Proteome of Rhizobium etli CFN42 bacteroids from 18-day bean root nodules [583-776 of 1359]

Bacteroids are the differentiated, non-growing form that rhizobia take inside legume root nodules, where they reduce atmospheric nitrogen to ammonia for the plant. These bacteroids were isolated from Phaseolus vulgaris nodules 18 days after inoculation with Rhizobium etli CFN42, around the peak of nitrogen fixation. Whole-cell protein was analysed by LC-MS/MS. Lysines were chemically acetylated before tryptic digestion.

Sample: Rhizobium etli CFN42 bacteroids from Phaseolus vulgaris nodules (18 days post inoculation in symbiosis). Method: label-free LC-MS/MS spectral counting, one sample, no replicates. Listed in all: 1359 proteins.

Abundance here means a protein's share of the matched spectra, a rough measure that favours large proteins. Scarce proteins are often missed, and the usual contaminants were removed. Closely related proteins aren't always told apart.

583. NXC12_CH00653, DNA ligase (ATP) [A0AAN1BCV4]; 0.049%
584. trpD, Anthranilate phosphoribosyltransferase [A0AAN1EJX1]; 0.049%
585. NXC12_CH03221, Glycosyltransferase family 1 protein [A0AAN1BIT6]; 0.049%
586. NXC12_CH01173, Thioredoxin-like protein [A0AAN1EIY3]; 0.049%
587. NXC12_CH00029, tRNA threonylcarbamoyladenosine biosynthesis protein TsaE [A0AAN1EI08]; 0.049%
588. NXC12_PA00162, Fumarylacetoacetate hydrolase protein [A0AAN1BJV1]; 0.049%
589. recA, Protein RecA [P24543]; 0.049%
590. serC, phosphoserine transaminase [A0AAN1BIE1]; 0.049%
591. NXC12_CH02446, Gamma-butyrobetaine hydroxylase-like N-terminal domain-containing protein [A0AAN1BGF4]; 0.049%
592. NXC12_CH02797, Chromate resistance exported protein [A0AAN1BI30]; 0.049%
593. GGE46_005080, Formiminoglutamase [A0A7W6ZLV4]; 0.049%
594. etf, Electron transfer flavoprotein-ubiquinone oxidoreductase [A0AAN1BEE2]; 0.049%
595. holB, DNA polymerase III delta' subunit [A0AAN1EK49]; 0.049%
596. fadA, Acetyl-CoA C-acetyltransferase [A0AAN1EIL7]; 0.049%
597. NXC12_CH02478, Glutathione S-transferase protein [A0AAN1BGB4]; 0.049%
598. hemA-2, 5-aminolevulinate synthase [A0AAN1BL05]; 0.049%
599. NXC12_CH01486, AraC family transcriptional regulator protein [A0AAN1EJB2]; 0.049%
600. NXC12_PE00017, NAD(P)-binding domain-containig protein [A0AAN1BLU1]; 0.049%
601. NXC12_PD00259, Cytochrome P450 protein [A0AAN1BLE2]; 0.049%
602. NXC12_CH02846, Asp/Glu/hydantoin racemase protein [A0AAN1BGJ3]; 0.049%
603. GGE46_000536, Probable sugar-binding periplasmic protein [A0A7W6V7H6]; 0.049%
604. NXC12_PC00233, FAD dependent pyridine nucleotide-disulfide oxidoreductase protein [A0AAN1BM01]; 0.049%
605. GGE46_002621, NADPH2:quinone reductase [A0A7W6Y7L2]; 0.049%
606. GGE46_003699, enoyl-CoA hydratase [A0A7W6ZIY1]; 0.049%
607. NXC12_CH04037, Dihydrolipoyl dehydrogenase [A0AAN1BKE9]; 0.049%
608. NXC12_CH04136, ATP-dependent Lon protease domain-containing protein [A0AAN1ELM6]; 0.049%
609. NXC12_CH01919, NADH dehydrogenase domain-containing protein [A0AAN1EJN1]; 0.049%
610. NXC12_PA00141, Inositol-1-monophosphatase [A0AAN1BJF2]; 0.049%
611. NXC12_CH02950, N-acetylmuramoyl-L-alanine amidase [A0AAN1EKW6]; 0.049%
612. NXC12_CH02899, SpoVR family sporulation protein [A0AAN1EKV1]; 0.049%
613. NXC12_CH01283, Pentapeptide repeat-containing protein [A0AAN1EJ99]; 0.049%
614. NXC12_CH00001, Putative pyruvate, phosphate dikinase regulatory protein [A0AAN1EHY7]; 0.049%
615. NXC12_CH01473, GFA family glutathione-dependent formaldehyde-activating protein [A0AAN1BE61]; 0.049%
616. Q71RS9, Putative O-acetyltransferase; 0.049%
617. GGE46_003645, 16S rRNA (Cytosine967-C5)-methyltransferase [A0A7W6ZIF4]; 0.049%
618. cysA, Sulfate ABC transporter ATP-binding protein CysA [A0AAN1BM24]; 0.049%
619. sigA, RNA polymerase sigma factor RpoD [P95597]; 0.049%
620. NXC12_CH01230, ABC transporter ATP-binding protein [A0AAN1BE62]; 0.049%
621. NXC12_CH00913, Phosphoglycerate mutase family protein [A0AAN1BDD8]; 0.049%
622. pstA, Phosphate transport system permease protein PstA [A0AAN1EIK3]; 0.049%
623. NXC12_CH00307, NAD-dependent nucleoside-diphosphate-sugar epimerase protein [A0AAN1BC18]; 0.049%
624. bhbA, Methylmalonyl-CoA mutase [A0AAN1BJJ8]; 0.049%
625. NXC12_PE00427, Membrane-anchored protein [A0AAN1ENI9]; 0.049%
626. rpsF, Small ribosomal subunit protein bS6 [A0AAN1BDX0]; 0.049%
627. pyrC-2, Dihydroorotase 2 [A0AAN1BEY4]; 0.049%
628. prs, Ribose-phosphate pyrophosphokinase [A0AAN1EL29]; 0.049%
629. glmS, Glutamine--fructose-6-phosphate aminotransferase [isomerizing] [A0A7W6V639]; 0.049%
630. NXC12_CH01787, Alpha/beta hydrolase family protein [A0AAN1BF69]; 0.049%
631. GGE46_005889, Alkylresorcinol/alkylpyrone synthase [A0A7W6ZNV1]; 0.049%
632. ackA, Acetate kinase [A0AAN1BID1]; 0.049%
633. NXC12_CH04002, Surface antigen outer membrane protein [A0AAN1ELJ5]; 0.049%
634. NXC12_PC00420, Aldo/keto reductase protein [A0AAN1BL55]; 0.049%
635. aroC, Chorismate synthase [A0AAN1BDN2]; 0.049%
636. NXC12_CH01905, Sporulation related domain-containing protein [A0AAN1EJT4]; 0.049%
637. relA, GTP pyrophosphokinase rsh [Q462J3]; 0.049%
638. NXC12_CH03486, Efflux pump membrane transporter [A0AAN1BI13]; 0.049%
639. NXC12_PB00063, SAM-dependent methyltransferase protein [A0AAN1BL93]; 0.049%
640. ghrA-1, Bifunctional glyoxylate/hydroxypyruvate reductase A 1 [A0AAN1BCD4]; 0.049%
641. NXC12_CH00059, Ornithine cyclodeaminase protein [A0AAN1EI15]; 0.049%
642. NXC12_CH04144, Sulfatase protein [A0AAN1BKL1]; 0.049%
643. nifA-1, Nif-specific regulatory protein [A0AAN1BLH0]; 0.049%
644. NXC12_CH03168, von Willebrand factor A domain-containing protein [A0AAN1EL39]; 0.049%
645. NXC12_CH00394, tRNA/rRNA methyltransferase SpoU-like protein [A0AAN1EIL8]; 0.049%
646. NXC12_CH01358, L,D-transpeptidase domain-containing protein [A0AAN1BEE3]; 0.049%
647. NXC12_CH03373, RND family efflux transporter protein [A0AAN1BJ41]; 0.049%
648. cya-3, Adenylate cyclase 3 [A0AAN1EMK0]; 0.049%
649. NXC12_CH01192, L-asparaginase 2 family protein [A0AAN1EJB0]; 0.049%
650. NXC12_CH03277, Alpha-helical domain-containing protein [A0AAN1EL12]; 0.049%
651. NXC12_CH03825, DeoR family transcriptional regulator protein [A0AAN1BJW4]; 0.049%
652. uvrA, UvrABC system protein A [A0A7W6V625]; 0.049%
653. NXC12_CH01468, Peptidoglycan-binding lysin domain-containing protein [A0AAN1EJ81]; 0.049%
654. NXC12_PB00151, X-Pro dipeptidyl-peptidase protein [A0AAN1BJS5]; 0.049%
655. NXC12_CH02763, Adenylate cyclase family 3 protein [A0AAN1EKE7]; 0.049%
656. NXC12_CH02444, MarR family transcriptional regulator protein [A0AAN1BFQ9]; 0.049%
657. NXC12_CH04216, 2-oxoadipate dioxygenase/decarboxylase [A0AAN1ELQ1]; 0.049%
658. pccA, propionyl-CoA carboxylase [A0AAN1BH34]; 0.049%
659. NXC12_CH02379, YcjX-like protein [A0AAN1BH99]; 0.049%
660. oppD, Peptide ABC transporter ATP-binding protein [D2SSM1]; 0.049%
661. GGE46_001096, Serine acetyltransferase [A0A7W6Y669]; 0.049%
662. fabF-2, 3-oxoacyl-[acyl-carrier-protein] synthase 2 [A0AAN1BGQ0]; 0.049%
663. NXC12_CH03136, Xaa-Pro aminopeptidase protein [A0AAN1BH50]; 0.049%
664. NXC12_CH01549, Multicopper oxidase protein [A0AAN1BEB5]; 0.049%
665. NXC12_CH04194, ABC transporter ATP-binding protein [A0AAN1BJE5]; 0.049%
666. NXC12_CH00911, Small ribosomal subunit protein bS1 [A0AAN1BDK3]; 0.049%
667. NXC12_CH03120, Lectin-like protein BA14k [A0AAN1BH41]; 0.049%
668. tmk, Thymidylate kinase [A0AAN1EJZ2]; 0.049%
669. NXC12_CH00455, Proline racemase protein [A0AAN1EIH4]; 0.049%
670. folP, Dihydropteroate synthase [A0AAN1BG49]; 0.049%
671. hemD, Uroporphyrinogen-III synthase [A0AAN1ELR2]; 0.049%
672. phnM-2, Phosphonate metabolism protein PhnM 2 [A0AAN1BE00]; 0.049%
673. NXC12_CH03135, Purine nucleoside phosphorylase [A0AAN1BHF2]; 0.049%
674. dxs, 1-deoxy-D-xylulose-5-phosphate synthase [A0A7W6ZF61]; 0.049%
675. NXC12_CH03093, LacI family transcriptional regulator protein [A0AAN1EKV0]; 0.049%
676. betC, Choline sulfatase [A0AAN1EMH1]; 0.049%
677. ilvA, L-threonine dehydratase [A0A7W6V6R8]; 0.049%
678. NXC12_PB00027, Luciferase-like monooxygenase protein [A0AAN1ELZ2]; 0.049%
679. GGE46_001502, HTH-type transcriptional regulator TtuA [A0A7W6V773]; 0.049%
680. radA, DNA repair protein RadA [A0AAN1BE54]; 0.049%
681. NXC12_CH02888, D-lactate dehydrogenase (cytochrome) [A0AAN1BGP2]; 0.049%
682. NXC12_PE00094, NAD-dependent epimerase/dehydratase family protein [A0AAN1BNH3]; 0.049%
683. GGE46_004135, Putative circularly permuted ATP-grasp superfamily protein [A0A7W6VE99]; 0.049%
684. NXC12_CH00344, HTH-type transcriptional regulator TtuA [A0AAN1BC36]; 0.049%
685. ugpB-3, sn-glycerol-3-phosphate-binding periplasmic protein UgpB [A0AAN1EM84]; 0.041%
686. NXC12_CH01127, Uncharacterized protein [A0AAN1EIW8]; 0.041%
687. NXC12_CH01807, Response regulator CheY-like domain-containing protein [A0AAN1EJI8]; 0.041%
688. NXC12_CH02779, NAD-dependent nucleoside-diphosphate-sugar epimerase protein [A0AAN1EKF2]; 0.041%
689. GGE46_000916, Peptide/nickel transport system substrate-binding protein [A0A7W6ZEJ7]; 0.041%
690. GGE46_002291, Anaerobic selenocysteine-containing dehydrogenase [A0A7W6Y7A3]; 0.041%
691. NXC12_PE00085, histidine kinase [A0AAN1BMD7]; 0.041%
692. ftsE, Cell division ATP-binding protein FtsE [A0AAN1ELH2]; 0.041%
693. ppnK, NAD kinase [A0AAN1BEH1]; 0.041%
694. moaB, Molybdenum cofactor biosynthesis protein B [A0AAN1BEE1]; 0.041%
695. aroE-1, Shikimate dehydrogenase (NADP(+)) [A0AAN1BD06]; 0.041%
696. NXC12_CH00134, HIT family hydrolase domain-containing protein [A0AAN1BBZ2]; 0.041%
697. GGE46_000171, Uncharacterized protein involved in outer membrane biogenesis [A0A7W7EC32]; 0.041%
698. GGE46_005125, CRP-like cAMP-binding protein [A0A7W6ZLX7]; 0.041%
699. NXC12_CH00872, SMP-30/gluconolaconase/LRE domain-containing protein [A0AAN1EIQ5]; 0.041%
700. panC, Pantothenate synthetase [A0AAN1EN26]; 0.041%
701. nadE-1, NH(3)-dependent NAD(+) synthetase [A0AAN1BE72]; 0.041%
702. NXC12_CH01977, Cold shock protein [A0AAN1BGB8]; 0.041%
703. gloB, Hydroxyacylglutathione hydrolase [A0AAN1BIM0]; 0.041%
704. NXC12_CH03285, Sugar ABC transporter ATP-binding protein [A0AAN1BHV9]; 0.041%
705. NXC12_CH00434, histidine kinase [A0AAN1BCI2]; 0.041%
706. kdsB, 3-deoxy-manno-octulosonate cytidylyltransferase [A0AAN1BC84]; 0.041%
707. NXC12_CH04065, Heat shock protein DnaJ-like protein [A0AAN1BIR4]; 0.041%
708. NXC12_CH00098, Ribonuclease D protein [A0AAN1EI20]; 0.041%
709. NXC12_PC00413, GntR family transcriptional regulator protein [A0AAN1BM52]; 0.041%
710. zwf-2, Glucose-6-phosphate 1-dehydrogenase [A0AAN1EJ31]; 0.041%
711. NXC12_CH03770, HTH-type transcriptional regulator TtuA [A0AAN1BIQ4]; 0.041%
712. NXC12_CH03616, DinB family DNA damage-inducible protein [A0AAN1BIF8]; 0.041%
713. NXC12_CH01601, Helix-turn-helix domain-containing protein [A0AAN1BEV3]; 0.041%
714. NXC12_CH01028, Glutathione S-transferase protein [A0AAN1BD84]; 0.041%
715. NXC12_CH00482, PRC-barrel domain-containing protein [A0AAN1BCK7]; 0.041%
716. ugpB-1, sn-glycerol-3-phosphate-binding periplasmic protein UgpB [A0AAN1BGM1]; 0.041%
717. map-2, Methionine aminopeptidase [A0AAN1EKZ8]; 0.041%
718. NXC12_PA00152, Oxidoreductase protein [A0AAN1ELX8]; 0.041%
719. NXC12_PC00373, AraC family transcriptional regulator protein [A0AAN1BL52]; 0.041%
720. NXC12_CH03471, GCN5-related N-acetyltransferase protein [A0AAN1BI03]; 0.041%
721. lolC, Lipoprotein-releasing system transmembrane protein LolC [A0AAN1BEE8]; 0.041%
722. msrB, Peptide methionine sulfoxide reductase MsrB [A0AAN1BE40]; 0.041%
723. GGE46_001875, SAM-dependent methyltransferase [A0A7W7EE52]; 0.041%
724. GGE46_000668, Putative secreted Zn-dependent protease [A0A7W6V5K6]; 0.041%
725. NXC12_CH03558, TctC family tripartite tricarboxylate transporter protein [A0AAN1ELG2]; 0.041%
726. rplN, Large ribosomal subunit protein uL14 [A0A7W6ZL89]; 0.041%
727. pheS, Phenylalanine--tRNA ligase alpha subunit [A0A7W6YAB5]; 0.041%
728. GGE46_003853, Alpha-mannosidase [A0A7W6ZJ98]; 0.041%
729. lepB, Signal peptidase I [A0AAN1EJE8]; 0.041%
730. dxr, 1-deoxy-D-xylulose 5-phosphate reductoisomerase [A0AAN1BIN8]; 0.041%
731. phaR, Polyhydroxyalkanoate synthesis repressor PhaR [A0AAN1BJD5]; 0.041%
732. NXC12_CH02604, Mechanosensitive ion channel MscS protein [A0AAN1BG70]; 0.041%
733. groEL-2, Chaperonin GroEL [A0AAN1EJ18]; 0.041%
734. NXC12_CH04145, DUF1993 domain-containing protein [A0AAN1BIW4]; 0.041%
735. dppA, Dipeptide ABC transporter substrate-binding protein DppA [A0AAN1BCK6]; 0.041%
736. NXC12_PA00161, Oxidoreductase domain-containing protein [A0AAN1BJV8]; 0.041%
737. NXC12_CH03148, MaoC-like dehydratase protein [A0AAN1BHM4]; 0.041%
738. tpiA-1, Triosephosphate isomerase [A0AAN1BFT7]; 0.041%
739. A0A7W6V9R7, 6-phosphogluconate dehydrogenase; 0.041%
740. NXC12_CH02468, Alpha/beta hydrolase family protein [A0AAN1EK89]; 0.041%
741. GGE46_000174, Stringent starvation protein B [A0A7W6V4U9]; 0.041%
742. NXC12_PC00196, Tetratricopeptide repeat-containing protein [A0AAN1EMC3]; 0.041%
743. NXC12_CH00637, Endoribonuclease L-PSP protein [A0AAN1BD47]; 0.041%
744. mraZ, Transcriptional regulator MraZ [A0A7W6V6B7]; 0.041%
745. rpe, Ribulose-phosphate 3-epimerase [A0AAN1BFN6]; 0.041%
746. ctaD, Cytochrome c oxidase subunit 1 [A0AAN1BD69]; 0.041%
747. repB-2, Plasmid partitioning protein RepB 2 [A0AAN1EM62]; 0.041%
748. NXC12_CH00361, dITP/XTP pyrophosphatase [A0AAN1EI80]; 0.041%
749. GGE46_005702, Ribose transport system substrate-binding protein [A0A7W6ZMI8]; 0.041%
750. recN, DNA repair protein RecN [A0AAN1BGN5]; 0.041%
751. NXC12_CH02733, Beta-galactosidase [A0AAN1BGE0]; 0.041%
752. GGE46_001921, Arginase [A0A7W6V802]; 0.041%
753. nagZ, beta-N-acetylhexosaminidase [A0AAN1EJP0]; 0.041%
754. NXC12_CH03182, Periplasmic ligand-binding sensor protein [A0AAN1EKS1]; 0.041%
755. NXC12_PC00052, GFA family glutathione-dependent formaldehyde-activating protein [A0AAN1BK12]; 0.041%
756. GGE46_006005, Radical SAM protein with 4Fe4S-binding SPASM domain [A0A7W6ZN68]; 0.041%
757. NXC12_CH02766, Activator of Hsp90 ATPase 1 family protein [A0AAN1BI11]; 0.041%
758. GGE46_005981, Peptidase C14 caspase domain-containing protein [A0A7W6VFN6]; 0.041%
759. NXC12_CH00114, Ribosomal RNA methyltransferase protein [A0AAN1EI25]; 0.041%
760. ffh, Signal recognition particle protein [A0A7W6VA17]; 0.041%
761. gcvT, aminomethyltransferase [A0AAN1BH45]; 0.041%
762. GGE46_003496, Acetyltransferase protein [A0A7W6VD17]; 0.041%
763. NXC12_CH04162, LuxR family transcriptional regulator protein [A0AAN1BIY4]; 0.041%
764. NXC12_PC00132, OmpA/MotB family outer membrane protein [A0AAN1BKK6]; 0.041%
765. NXC12_PC00148, 3-oxoacyl-(Acyl-carrier-protein) reductase protein [A0AAN1BKL0]; 0.041%
766. NXC12_CH03231, FAD dependent oxidoreductase protein [A0AAN1EL00]; 0.041%
767. GGE46_005060, Peptide/nickel transport system substrate-binding protein [A0A7W6VDX0]; 0.041%
768. purU-1, Formyltetrahydrofolate deformylase [A0AAN1BCD5]; 0.041%
769. rpsO, Small ribosomal subunit protein uS15 [A0A7W6ZIU6]; 0.041%
770. NXC12_CH03164, Poly(A) polymerase domain-containing protein [A0AAN1BHH6]; 0.041%
771. NXC12_CH03075, Zn-dependent alcohol dehydrogenase GroES-like protein [A0AAN1EL09]; 0.041%
772. NXC12_PE00467, HTH-type transcriptional regulator TtuA [A0AAN1BN33]; 0.041%
773. hisZ, ATP phosphoribosyltransferase regulatory subunit [A0AAN1EJ05]; 0.041%
774. NXC12_CH03139, DUF2125 domain-containing protein [A0AAN1EKW5]; 0.041%
775. cysS, Cysteine--tRNA ligase [A0A7W6V8U4]; 0.041%
776. GGE46_001049, Lysophospholipase L1-like esterase [A0A7W6Y800]; 0.041%